**HSP30 (30 kDa heat shock protein), Saccharomyces cerevisiae [P25619]**

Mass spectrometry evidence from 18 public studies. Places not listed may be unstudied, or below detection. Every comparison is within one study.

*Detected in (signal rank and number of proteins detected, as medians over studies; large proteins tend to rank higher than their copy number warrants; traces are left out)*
colonies  rank 280 of 2500 (1 study)

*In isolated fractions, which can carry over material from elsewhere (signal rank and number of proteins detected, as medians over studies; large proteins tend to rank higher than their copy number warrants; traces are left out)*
cultured cells, vacuoles  rank 160 of 1200 (3 studies, 150 to 160)

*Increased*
Saccharomyces cerevisiae cells; 42 °C for 60 min vs 25 °C, wild type: quantified only in WT pellet 42C (n=3)
Saccharomyces cerevisiae cells; 37 °C for 60 min vs 25 °C, wild type: quantified only in WT pellet 37C (n=3)
Saccharomyces cerevisiae anchor-away strain cells; 42 °C for 30 min vs 25 °C, control strain: 71× (n=3)
Saccharomyces cerevisiae BY4741 cells grown in YPD; 41°C for 4 h vs 25°C, in wild-type: 4× (n=3)
formaldehyde cross-linked total lysate (low-speed clarified) of Saccharomyces cerevisiae cells expressing Myc-tagged Tpk3; heat stress (39 C) vs unstressed: quantified only in heat stress (n=3)
haploid Saccharomyces cerevisiae cells grown in SCD medium; glucose starvation in SC medium for 1 h vs exponential growth in glucose medium: 4.2× (n=4)
haploid Saccharomyces cerevisiae cells grown in SCD medium; glucose starvation in SC medium for 20 h vs exponential growth in glucose medium: 13× (n=4)
haploid Saccharomyces cerevisiae cells grown in SCD medium; prior heat shock vs no heat shock, 1 h glucose starvation: 8× (n=4)
haploid Saccharomyces cerevisiae cells grown in SCD medium; prior heat shock vs no heat shock, 1 h glucose starvation with antimycin A: 39× (n=4)
haploid Saccharomyces cerevisiae cells grown in SCD medium; prior heat shock vs no heat shock, 20 h glucose starvation with antimycin A: 30× (n=4)
mitochondria isolated from Saccharomyces cerevisiae YPH499 cells; 37 °C vs 23 °C in wild type: quantified only in WT 37 °C (n=4)

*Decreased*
Saccharomyces cerevisiae cells; Hsf1 depletion with Msn2/Msn4 deletion vs wild type, at 37 °C for 60 min: quantified only in WT pellet 37C (n=3)
Saccharomyces cerevisiae cells; Hsf1 depletion with Msn2/Msn4 deletion vs wild type, at 42 °C for 60 min: quantified only in WT pellet 42C (n=3)
Saccharomyces cerevisiae anchor-away strain cells; Hsf1 depletion with Msn2/Msn4 deletion vs control strain, at 37 °C for 30 min: quantified only in Control 37C (n=3)
Saccharomyces cerevisiae anchor-away strain cells; Hsf1 depletion with Msn2/Msn4 deletion vs control strain, at 42 °C for 30 min: quantified only in Control 42C (n=3)
Saccharomyces cerevisiae cells; 2 h recovery vs YPE growth, wild type: 9.9× (n=3)
Saccharomyces cerevisiae cells grown on synthetic minimal glucose medium for 24 h; PMR1 deletion vs wild type: 2.8× (n=3)
Saccharomyces cerevisiae BY4741 cells grown in YPD; tif51A-3 eIF5A mutant vs wild-type, both at 25°C: 3.7× (n=3)
Saccharomyces cerevisiae W303-derived yeast cells; pho81 deletion vs wild type, both under phosphate starvation: 3.6× (n=3)
Saccharomyces cerevisiae W303-derived yeast cells; atg13 pho81 double deletion vs wild type, both under phosphate starvation: 2.8× (n=3)
Saccharomyces cerevisiae W303-derived yeast cells; atg13 pho81 double deletion vs wild type, both under nitrogen starvation: 3.5× (n=3)
whole cells of Saccharomyces cerevisiae strain BY4741; oleate vs glucose as carbon source: 3.7× (n=4)
haploid Saccharomyces cerevisiae cells grown in SCD medium; antimycin A vs no antimycin A, 1 h glucose starvation: 3.7× (n=4)
haploid Saccharomyces cerevisiae cells grown in SCD medium; antimycin A vs no antimycin A, 20 h glucose starvation: 9.7× (n=4)

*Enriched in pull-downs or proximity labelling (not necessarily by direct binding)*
Xrn1-TAP affinity purifications from Saccharomyces cerevisiae (BY4741 background) vs total cell extracts of Saccharomyces cerevisiae Xrn1-TAP strain (BY4741 background); Xrn1-TAP eluate vs total cell extract, post-diauxic shift: 7.8× (n=3)

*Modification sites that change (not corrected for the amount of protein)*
S286 phosphorylation (P25619): Saccharomyces cerevisiae cells grown in SD medium; 8 days of starvation vs exponential growth, both untreated: quantified only in day 8 untreated (n=3)
S308 phosphorylation (P25619): Saccharomyces cerevisiae cells grown in synthetic dextrose complete medium; rapamycin for 1 h vs untreated, in npr1 deletion cells: 2.7× lower (n=3)
S308 phosphorylation (P25619): Saccharomyces cerevisiae BY4741 cells; starvation vs exponential growth: 140× higher (n=2)
S312 phosphorylation (P25619): Saccharomyces cerevisiae cells grown in synthetic dextrose complete medium; rapamycin for 1 h vs untreated, in npr1 deletion cells: 2.3× lower (n=3)
T282 phosphorylation (P25619): Saccharomyces cerevisiae cells grown in SD medium; 8 days of starvation vs exponential growth, both untreated: quantified only in day 8 untreated (n=3)
T291 phosphorylation (P25619): Saccharomyces cerevisiae cells grown in SD medium; 8 days of starvation vs exponential growth, both untreated: quantified only in day 8 untreated (n=3)
T315 phosphorylation (P25619): Saccharomyces cerevisiae cells grown in SD medium; 8 days of starvation vs exponential growth, both untreated: quantified only in day 8 untreated (n=3)
T315 phosphorylation (P25619): Saccharomyces cerevisiae cells grown in SD medium; heat shock vs exponential growth, both untreated: quantified only in heat shock untreated (n=3)
T315 phosphorylation (P25619): Saccharomyces cerevisiae BY4741 cells; starvation vs exponential growth: 130× higher (n=2)
T331 phosphorylation (P25619): Saccharomyces cerevisiae cells grown in synthetic dextrose complete medium; rapamycin for 1 h vs untreated, in npr1 deletion cells: 3.1× lower (n=3)
T331 phosphorylation (P25619): Saccharomyces cerevisiae cells grown in SD medium; 8 days of starvation vs exponential growth, both untreated: 790× higher (n=3)
T331 phosphorylation (P25619): Saccharomyces cerevisiae cells grown in SD medium; heat shock vs exponential growth, both untreated: 22× higher (n=3)
T331 phosphorylation (P25619): Saccharomyces cerevisiae wild-type cells grown in synthetic dextrose complete medium; nitrogen starvation vs exponential growth, wild type: 3.3× higher (n=6)
T331 phosphorylation (P25619): Saccharomyces cerevisiae BY4741 cells; starvation vs exponential growth: 580× higher (n=2)